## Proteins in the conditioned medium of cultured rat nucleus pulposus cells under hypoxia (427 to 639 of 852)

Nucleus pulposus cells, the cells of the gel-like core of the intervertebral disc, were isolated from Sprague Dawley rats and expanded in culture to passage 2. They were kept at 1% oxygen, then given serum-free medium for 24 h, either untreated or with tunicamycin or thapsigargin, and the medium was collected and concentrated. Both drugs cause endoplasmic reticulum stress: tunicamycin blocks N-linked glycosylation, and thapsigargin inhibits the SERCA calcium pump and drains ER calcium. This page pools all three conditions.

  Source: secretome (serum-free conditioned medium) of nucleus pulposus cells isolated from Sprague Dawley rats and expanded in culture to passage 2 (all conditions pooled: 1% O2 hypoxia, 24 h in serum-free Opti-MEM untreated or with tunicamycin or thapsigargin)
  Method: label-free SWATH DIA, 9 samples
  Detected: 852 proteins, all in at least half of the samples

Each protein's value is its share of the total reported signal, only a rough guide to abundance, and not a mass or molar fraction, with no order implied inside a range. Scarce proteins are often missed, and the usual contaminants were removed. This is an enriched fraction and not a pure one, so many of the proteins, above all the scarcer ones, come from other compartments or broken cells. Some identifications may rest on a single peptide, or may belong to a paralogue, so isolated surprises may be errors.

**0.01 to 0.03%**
  Acat2 – Acetyl-CoA acetyltransferase, cytosolic [Q5XI22]; known location: cytoplasm and cytosol
  Adk – Adenosine kinase [Q64640]; known location: nucleus
  Adprh – ADP-ribosylhydrolase ARH1 [Q02589]
  Aebp1 – Adipocyte enhancer-binding protein 1 [A2RUV9]; known location: secreted
  Aimp2 – Aminoacyl tRNA synthase complex-interacting multifunctional protein 2 [Q32PX2]; known location: cytoplasm and cytosol
  Akap12 – A-kinase anchor protein 12 [Q5QD51]; known location: cytoplasm and cytoskeleton
  Anp32e – Acidic leucine-rich nuclear phosphoprotein 32 family member E [Q5XIE0]; known location: cytoplasm and nucleus
  Anxa1 – Annexin A1 [P07150]; known location: nucleus and cytoplasm
  Anxa5 – Annexin A5 [P14668]
  Apeh – Acylamino-acid-releasing enzyme [P13676]; known location: cytoplasm
  Arl3 – ADP-ribosylation factor-like protein 3 [P37996]; known location: Golgi and cytoplasm
  Arpc5 – Actin-related protein 2/3 complex subunit 5 [Q4KLF8]; known location: cytoplasm and cytoskeleton
  Arpc5l – Actin-related protein 2/3 complex subunit 5-like protein [A1L108]; known location: cytoplasm and cytoskeleton
  Atp6ap2 – Renin receptor [Q6AXS4]; known location: endoplasmic reticulum and lysosome
  Blvra – Biliverdin reductase A [P46844]; known location: cytoplasm and cytosol
  Bzw2 – eIF5-mimic protein 1 [Q9WTT7]; known location: cytoplasm
  Cacybp – Calcyclin-binding protein [Q6AYK6]; known location: nucleus and cytoplasm
  Capns1 – Calpain small subunit 1 [Q64537]; known location: cytoplasm and cell membrane
  Caprin1 – Caprin-1 [Q5M9G3]; known location: cytoplasm and cytoplasmic ribonucleoprotein granule
  Clstn1 – Calsyntenin-1 [Q6Q0N0]; known location: postsynaptic cell membrane and endoplasmic reticulum
  Cops2 – COP9 signalosome complex subunit 2 [P61203]; known location: cytoplasm and nucleus
  Crk – Adapter molecule crk [Q63768]; known location: cytoplasm and cell membrane
  Csrp2 – Cysteine and glycine-rich protein 2 [Q62908]; known location: nucleus
  Cth – Cystathionine gamma-lyase [P18757]; known location: cytoplasm
  Ctsh – Pro-cathepsin H [P00786]; known location: lysosome
  Cttn – Src substrate cortactin [Q66HL2]; known location: cytoplasm and cytoskeleton
  Dbn1 – Drebrin [Q07266]; known location: cytoplasm and cell projection
  Dctn1 – Dynactin subunit 1 [P28023]; known location: cytoplasm and cytoskeleton
  Dctn2 – Dynactin subunit 2 [Q6AYH5]; known location: cytoplasm and cytoskeleton
  Ddt – D-dopachrome decarboxylase [P80254]; known location: cytoplasm
  Ddx39a – ATP-dependent RNA helicase DDX39A [Q5U216]; known location: nucleus and cytoplasm
  Dld – Dihydrolipoyl dehydrogenase, mitochondrial [Q6P6R2]; known location: mitochondrion and nucleus
  Dnm2 – Dynamin-2 [P39052]; known location: cytoplasm and cytoskeleton
  Dync1li2 – Cytoplasmic dynein 1 light intermediate chain 2 [Q62698]; known location: cytoplasm and cytoskeleton
  Eci1 – Enoyl-CoA delta isomerase 1, mitochondrial [P23965]; known location: mitochondrion
  Ecm1 – Extracellular matrix protein 1 [Q62894]; known location: secreted and extracellular space
  Ehd2 – EH domain-containing protein 2 [Q4V8H8]; known location: cell membrane and membrane
  Eif3c – Eukaryotic translation initiation factor 3 subunit C [B5DFC8]; known location: cytoplasm
  Eif3h – Eukaryotic translation initiation factor 3 subunit H [Q6P9U8]; known location: cytoplasm
  Eif3i – Eukaryotic translation initiation factor 3 subunit I [B0BNA7]; known location: cytoplasm
  Eif6 – Eukaryotic translation initiation factor 6 [Q3KRD8]; known location: cytoplasm and nucleus
  Elob – Elongin-B [P62870]; known location: nucleus
  Epdr1 – Mammalian ependymin-related protein 1 [Q5XII0]; known location: lysosome and secreted
  Esd – S-formylglutathione hydrolase [B0BNE5]; known location: cytoplasm and cytoplasmic vesicle
  Farsa – Phenylalanine--tRNA ligase alpha subunit [Q505J8]; known location: cytoplasm
  Fbln5 – Fibulin-5 [Q9WVH8]; known location: secreted and extracellular space
  Fh – Fumarate hydratase, mitochondrial [P14408]; known location: mitochondrion and cytoplasm
  Fhl2 – Four and a half LIM domains protein 2 [O35115]; known location: cytoplasm and nucleus
  Galns – N-acetylgalactosamine-6-sulfatase [Q32KJ6]; known location: lysosome
  Gclc – Glutamate--cysteine ligase catalytic subunit [P19468]
  Gnb2 – Guanine nucleotide-binding protein G(I)/G(S)/G(T) subunit beta-2 [P54313]; known location: cytoplasm and perinuclear region
  Gpx1 – Glutathione peroxidase 1 [P04041]; known location: cytoplasm and mitochondrion
  Gstm2 – Glutathione S-transferase Mu 2 [P08010]; known location: cytoplasm
  Gsto1 – Glutathione S-transferase omega-1 [Q9Z339]; known location: cytoplasm and cytosol
  Gys1 – Glycogen [starch] synthase, muscle [A2RRU1]
  H1-4 – Histone H1.4 [P15865]; known location: nucleus and chromosome
  Hdgf – Hepatoma-derived growth factor [Q8VHK7]; known location: nucleus and cytoplasm
  Hint1 – Adenosine 5'-monophosphoramidase HINT1 [P62959]; known location: cytoplasm and nucleus
  Hnrnpc – Heterogeneous nuclear ribonucleoprotein C [G3V9R8]; known location: nucleus
  Hnrnpdl – Heterogeneous nuclear ribonucleoprotein D-like [Q3SWU3]; known location: nucleus and cytoplasm
  Hspa9 – Stress-70 protein, mitochondrial [P48721]; known location: mitochondrion and nucleus
  Ide – Insulin-degrading enzyme [P35559]; known location: cytoplasm and cytosol
  Idi1 – Isopentenyl-diphosphate Delta-isomerase 1 [O35760]; known location: peroxisome
  Ilf2 – Interleukin enhancer-binding factor 2 [Q7TP98]; known location: nucleus and nucleolus
  Ilf3 – Interleukin enhancer-binding factor 3 [Q9JIL3]; known location: nucleus and nucleolus
  Ilk – Scaffold protein ILK [Q99J82]; known location: cell junction and focal adhesion
  Itpa – Inosine triphosphate pyrophosphatase [D3ZW55]; known location: cytoplasm
  Klc1 – Kinesin light chain 1 [P37285]; known location: cell projection and growth cone
  Lpp – Lipoma-preferred partner homolog [Q5XI07]; known location: nucleus and cytoplasm
  Magoh – Protein mago nashi homolog [Q27W02]; known location: nucleus and cytoplasm
  Metap2 – Methionine aminopeptidase 2 [P38062]; known location: cytoplasm
  Mxra8 – Matrix remodeling-associated protein 8 [Q5XI43]; known location: cell membrane and cell junction
  Nagk – N-acetyl-D-glucosamine kinase [P81799]
  Nampt – Nicotinamide phosphoribosyltransferase [Q80Z29]; known location: nucleus and cytoplasm
  Nit1 – Deaminated glutathione amidase [Q7TQ94]; known location: mitochondrion and cytoplasm
  Nit2 – Omega-amidase NIT2 [Q497B0]; known location: cytoplasm
  Nono – Non-POU domain-containing octamer-binding protein [Q5FVM4]; known location: nucleus and nucleolus
  Npm1 – Nucleophosmin [P13084]; known location: nucleus and nucleolus
  Nqo1 – NAD(P)H dehydrogenase [quinone] 1 [P05982]; known location: cytoplasm and cytosol
  Nudc – Nuclear migration protein nudC [Q63525]; known location: cytoplasm and cytoskeleton
  Nutf2 – Nuclear transport factor 2 [P61972]; known location: cytoplasm and cytosol
  Ola1 – Obg-like ATPase 1 [A0JPJ7]; known location: cytoplasm and nucleus
  P16391 – RT1 class I histocompatibility antigen, AA alpha chain; known location: membrane
  P3h1 – Prolyl 3-hydroxylase 1 [Q9R1J8]; known location: endoplasmic reticulum and secreted
  Padi2 – Protein-arginine deiminase type-2 [P20717]; known location: cytoplasm
  Pcna – Proliferating cell nuclear antigen [P04961]; known location: nucleus
  Pdgfrl – Platelet-derived growth factor receptor-like protein [Q5RJP7]; known location: secreted
  Phgdh – D-3-phosphoglycerate dehydrogenase [O08651]
  Pitpna – Phosphatidylinositol transfer protein alpha isoform [P16446]; known location: cytoplasm and nucleus
  Ppp1cb – Serine/threonine-protein phosphatase PP1-beta catalytic subunit [P62142]; known location: cytoplasm and nucleus
  Ppp1r7 – Protein phosphatase 1 regulatory subunit 7 [Q5HZV9]; known location: nucleus
  Prkaca – cAMP-dependent protein kinase catalytic subunit alpha [P27791]; known location: cytoplasm and cell membrane
  Prkar1a – cAMP-dependent protein kinase type I-alpha regulatory subunit [P09456]; known location: cell membrane
  Psmb6 – Proteasome subunit beta type-6 [P28073]; known location: cytoplasm and nucleus
  Psmc3 – 26S proteasome regulatory subunit 6A [Q63569]; known location: cytoplasm and nucleus
  Psmc5 – 26S proteasome regulatory subunit 8 [P62198]; known location: cytoplasm and nucleus
  Psmd13 – 26S proteasome non-ATPase regulatory subunit 13 [B0BN93]
  Psph – Phosphoserine phosphatase [Q5M819]; known location: cytoplasm and cytosol
  Ptgfrn – Prostaglandin F2 receptor negative regulator [Q62786]; known location: endoplasmic reticulum and Golgi
  Ptpn11 – Tyrosine-protein phosphatase non-receptor type 11 [P41499]; known location: cytoplasm
  Pygl – Glycogen phosphorylase, liver form [P09811]; known location: cytoplasm and cytosol
  Qars1 – Glutamine--tRNA ligase [Q66H61]; known location: cytoplasm and cytosol
  Rab1A – Ras-related protein Rab-1A [Q6NYB7]; known location: Golgi and endoplasmic reticulum
  Rab6a – Ras-related protein Rab-6A [Q9WVB1]; known location: Golgi and cytoplasmic vesicle
  Rac1 – Ras-related C3 botulinum toxin substrate 1 [Q6RUV5]; known location: cell membrane and melanosome
  Rad23b – UV excision repair protein RAD23 homolog B [Q4KMA2]; known location: nucleus and cytoplasm
  Rbmxrtl – RNA-binding motif protein, X chromosome retrogene-like [P84586]; known location: nucleus
  Rida – 2-iminobutanoate/2-iminopropanoate deaminase [P52759]; known location: cytoplasm and nucleus
  Rock2 – Rho-associated protein kinase 2 [Q62868]; known location: cytoplasm and cell membrane
  Rpl13 – Large ribosomal subunit protein eL13 [P41123]; known location: cytoplasm
  Rpl13a – Large ribosomal subunit protein uL13 [P35427]; known location: cytoplasm
  Rpl14 – Large ribosomal subunit protein eL14 [Q63507]; known location: cytoplasm
  Rpl15 – Large ribosomal subunit protein eL15 [P61314]; known location: cytoplasm
  Rpl17 – Large ribosomal subunit protein uL22 [P24049]; known location: cytoplasm
  Rpl18a – Large ribosomal subunit protein eL20 [P62718]; known location: cytoplasm
  Rpl22 – Large ribosomal subunit protein eL22 [P47198]; known location: cytoplasm
  Rpl23a – Large ribosomal subunit protein uL23 [P62752]; known location: cytoplasm and nucleus
  Rpl24 – Large ribosomal subunit protein eL24 [P83732]; known location: cytoplasm
  Rpl27 – Large ribosomal subunit protein eL27 [P61354]; known location: cytoplasm and cytosol
  Rpl27a – Large ribosomal subunit protein uL15 [P18445]; known location: cytoplasm
  Rpl3 – Large ribosomal subunit protein uL3 [P21531]; known location: nucleus and nucleolus
  Rpl4 – Large ribosomal subunit protein uL4 [P50878]; known location: cytoplasm
  Rpl6 – Large ribosomal subunit protein eL6 [P21533]; known location: cytoplasm and cytosol
  Rplp1 – Large ribosomal subunit protein P1 [P19944]
  Rps12 – Small ribosomal subunit protein eS12 [P63324]; known location: nucleus and nucleolus
  Rps13 – Small ribosomal subunit protein uS15 [P62278]; known location: cytoplasm and nucleus
  Rps27 – Small ribosomal subunit protein eS27 [Q71TY3]; known location: cytoplasm and nucleus
  Rps5 – Small ribosomal subunit protein uS7 [P24050]; known location: cytoplasm and nucleus
  Rtn4 – Reticulon-4 [Q9JK11]; known location: endoplasmic reticulum and cell membrane
  S100a6 – Protein S100-A6 [P05964]; known location: nucleus and cytoplasm
  Sbds – Ribosome maturation protein SBDS [Q5RK30]; known location: cytoplasm and nucleus
  Scfd1 – Sec1 family domain-containing protein 1 [Q62991]; known location: cytoplasm and endoplasmic reticulum
  Scrn1 – Secernin-1 [Q6AY84]; known location: cytoplasm
  Sec22b – Vesicle-trafficking protein SEC22b [Q4KM74]; known location: endoplasmic reticulum and Golgi
  Septin8 – Septin-8 [B0BNF1]; known location: cytoplasm and cytoskeleton
  Serpinb1a – Leukocyte elastase inhibitor A [Q4G075]; known location: secreted and cytoplasm
  Snrpn – Small nuclear ribonucleoprotein-associated protein N [P63164]; known location: nucleus
  Sptbn2 – Spectrin beta chain, non-erythrocytic 2 [Q9QWN8]; known location: cytoplasm and cytoskeleton
  Strap – Serine-threonine kinase receptor-associated protein [Q5XIG8]; known location: cytoplasm and nucleus
  Tes – Testin [Q2LAP6]; known location: cytoplasm and cell junction
  Tgfb1i1 – Transforming growth factor beta-1-induced transcript 1 protein [Q99PD6]; known location: cell junction and focal adhesion
  Tgfb3 – Transforming growth factor beta-3 proprotein [Q07258]; known location: secreted and extracellular space
  Tiprl – TIP41-like protein [A2VCX1]; known location: cytoplasm
  Tmc5 – Transmembrane channel-like protein 5 [Q5M7W4]; known location: membrane
  Tpm2 – Tropomyosin beta chain [P58775]; known location: cytoplasm and cytoskeleton
  Tuba1c – Tubulin alpha-1C chain [Q6AYZ1]; known location: cytoplasm and cytoskeleton
  Txnl1 – Thioredoxin-like protein 1 [Q920J4]; known location: cytoplasm and nucleus
  Ube2d2 – Ubiquitin-conjugating enzyme E2 D2 [P62839]
  Ube2i – SUMO-conjugating enzyme UBC9 [P63281]; known location: nucleus and cytoplasm
  Ube2v2 – Ubiquitin-conjugating enzyme E2 variant 2 [Q7M767]
  Uchl1 – Ubiquitin carboxyl-terminal hydrolase isozyme L1 [Q00981]; known location: cytoplasm and endoplasmic reticulum
  Vps26a – Vacuolar protein sorting-associated protein 26A [Q6AY86]; known location: cytoplasm and endosome membrane
  Vps29 – Vacuolar protein sorting-associated protein 29 [B2RZ78]; known location: cytoplasm and membrane

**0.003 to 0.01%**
  Acot1 – Acyl-coenzyme A thioesterase 1 [O88267]; known location: cytoplasm and cytosol
  Ap1m1 – AP-1 complex subunit mu-1 [Q32Q06]; known location: cytoplasmic vesicle and clathrin-coated vesicle membrane
  Arf4 – ADP-ribosylation factor 4 [P61751]; known location: Golgi and membrane
  Atp6v1b2 – V-type proton ATPase subunit B, brain isoform [P62815]; known location: apical cell membrane and melanosome
  Atxn10 – Ataxin-10 [Q9ER24]; known location: cytoplasm and perinuclear region
  Bax – Apoptosis regulator BAX [Q63690]; known location: mitochondrion and cytoplasm
  Bzw1 – eIF5-mimic protein 2 [Q6P7P5]
  Camk2d – Calcium/calmodulin-dependent protein kinase type II subunit delta [P15791]; known location: cell membrane and sarcolemma
  Casp3 – Caspase-3 [P55213]; known location: cytoplasm
  Cavin3 – Caveolae-associated protein 3 [Q9Z1H9]; known location: cytoplasm and membrane
  Ccdc80 – Coiled-coil domain-containing protein 80 [Q6QD51]; known location: secreted and extracellular space
  Chordc1 – Cysteine and histidine-rich domain-containing protein 1 [D4A4T9]
  Ctbs – Di-N-acetylchitobiase [Q01460]; known location: lysosome
  Ctnnb1 – Catenin beta-1 [Q9WU82]; known location: cytoplasm and nucleus
  Dync1li1 – Cytoplasmic dynein 1 light intermediate chain 1 [Q9QXU8]; known location: cytoplasm and chromosome
  Eif1a – Eukaryotic translation initiation factor 1A [Q6VV72]; known location: cytoplasm
  Eml1 – Echinoderm microtubule-associated protein-like 1 [Q4V8C3]; known location: cytoplasm and perinuclear region
  Eml2 – Echinoderm microtubule-associated protein-like 2 [Q6P6T4]; known location: cytoplasm and cytoskeleton
  Gusb – Beta-glucuronidase [P06760]; known location: lysosome
  Hapln1 – Hyaluronan and proteoglycan link protein 1 [P03994]; known location: secreted and extracellular space
  Hspe1 – 10 kDa heat shock protein, mitochondrial [P26772]; known location: mitochondrion
  Igfbp2 – Insulin-like growth factor-binding protein 2 [P12843]; known location: secreted
  Lamp1 – Lysosome-associated membrane glycoprotein 1 [P14562]; known location: lysosome and endosome membrane
  Lamp2 – Lysosome-associated membrane glycoprotein 2 [P17046]; known location: lysosome and endosome membrane
  Macf1 – Microtubule-actin cross-linking factor 1 [D3ZHV2]; known location: cytoplasm and cytoskeleton
  Man2c1 – Alpha-mannosidase 2C1 [P21139]; known location: cytoplasm
  Map1b – Microtubule-associated protein 1B [P15205]; known location: cytoplasm and cytoskeleton
  Mat2a – S-adenosylmethionine synthase isoform type-2 [P18298]
  Memo1 – Protein MEMO1 [Q4QQR9]
  Napa – Alpha-soluble NSF attachment protein [P54921]; known location: cell membrane
  Naxe – NAD(P)H-hydrate epimerase [B0BNM1]; known location: mitochondrion and secreted
  Neo1 – Neogenin [P97603]; known location: cell membrane
  Npl – N-acetylneuraminate lyase [Q66H59]; known location: cytoplasm
  Nucb2 – Nucleobindin-2 [Q9JI85]; known location: Golgi and endoplasmic reticulum
  Nudt21 – Cleavage and polyadenylation specificity factor subunit 5 [Q4KM65]; known location: nucleus and cytoplasm
  Oxct1 – Succinyl-CoA:3-ketoacid coenzyme A transferase 1, mitochondrial [B2GV06]; known location: mitochondrion
  Pcmt1 – Protein-L-isoaspartate(D-aspartate) O-methyltransferase [P22062]; known location: cytoplasm and cytosol
  Pepd – Xaa-Pro dipeptidase [Q5I0D7]
  Pfn2 – Profilin-2 [Q9EPC6]; known location: cytoplasm and cytoskeleton
  Plcb3 – 1-phosphatidylinositol 4,5-bisphosphate phosphodiesterase beta-3 [Q99JE6]; known location: cytoplasm and membrane
  Pld3 – 5'-3' exonuclease PLD3 [Q5FVH2]; known location: endoplasmic reticulum and lysosome
  Poglut1 – Protein O-glucosyltransferase 1 [G3V9D0]; known location: endoplasmic reticulum
  Ppp2r1b – Serine/threonine-protein phosphatase 2A 65 kDa regulatory subunit A beta isoform [Q4QQT4]
  Prrc1 – Protein PRRC1 [Q3T1I4]; known location: Golgi and cytoplasm
  Purb – Transcriptional regulator protein Pur-beta [Q68A21]; known location: nucleus
  Rexo2 – Oligoribonuclease, mitochondrial [Q5U1X1]; known location: mitochondrion and cytoplasm
  Rpl23 – Large ribosomal subunit protein uL14 [P62832]; known location: cytoplasm
  Rpl32 – Large ribosomal subunit protein eL32 [P62912]; known location: cytoplasm
  Rpl35a – Large ribosomal subunit protein eL33 [P04646]; known location: cytoplasm
  Rpl38 – Large ribosomal subunit protein eL38 [P63174]; known location: cytoplasm
  Rps21 – Small ribosomal subunit protein eS21 [P05765]; known location: cytoplasm and cytosol
  S100a4 – Protein S100-A4 [P05942]; known location: secreted and nucleus
  Sec13 – Protein SEC13 homolog [Q5XFW8]; known location: cytoplasmic vesicle and copii-coated vesicle membrane
  Sil1 – Nucleotide exchange factor SIL1 [Q6P6S4]; known location: endoplasmic reticulum
  Snx1 – Sorting nexin-1 [Q99N27]; known location: endosome membrane and Golgi
  Sod1 – Superoxide dismutase [Cu-Zn] [P07632]; known location: cytoplasm and nucleus
  Sod2 – Superoxide dismutase [Mn], mitochondrial [P07895]; known location: mitochondrion
  Spon2 – Spondin-2 [Q9WV75]; known location: secreted and extracellular space
  Tgfb2 – Transforming growth factor beta-2 proprotein [Q07257]; known location: secreted and extracellular space
  Tsnax – Translin-associated protein X [Q9JHB5]; known location: cytoplasm and perinuclear region